## Mus musculus Rom1, Rod outer segment membrane protein 1

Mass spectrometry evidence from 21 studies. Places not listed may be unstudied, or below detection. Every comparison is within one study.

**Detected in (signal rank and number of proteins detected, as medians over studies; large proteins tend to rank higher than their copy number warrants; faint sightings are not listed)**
neural retina	#140 of 6200 (2 studies, 90 to 190)
retina	#120 of 3000 (16 studies, middle half 60 to 280)
rod photoreceptors	#450 of 1100 (1 study)
cone photoreceptors	#610 of 1100 (1 study)

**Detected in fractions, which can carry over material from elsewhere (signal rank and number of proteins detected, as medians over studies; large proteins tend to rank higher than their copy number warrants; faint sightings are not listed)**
retina, membranes	#22 of 2600 (2 studies, 21 to 24)
retina photoreceptor segments, photoreceptor segments	#39 of 3000 (1 study)

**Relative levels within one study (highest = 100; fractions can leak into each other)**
retina 100, rod photoreceptors 29, cone photoreceptors 22

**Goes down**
AdipoR1 knockout vs wild type — neural retina of mice — 6.3-fold (n=6)
Rho P23H/WT retinitis pigmentosa model vs wild type — retinas of adult C57BL/6J mice — 2.5-fold (n=8)
rd10 retinal degeneration vs wild type, both dark-reared — retina of dark-reared C57BL/6J mice at about postnatal day 37 — 3-fold (n=4)
Oat knockout vs heterozygous — retina of Oat mutant mouse line — 2.3-fold (n=4)

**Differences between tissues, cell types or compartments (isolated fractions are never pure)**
outer nuclear layer vs photoreceptor segments, in control mice — Mus musculus — 100-fold lower (n=6)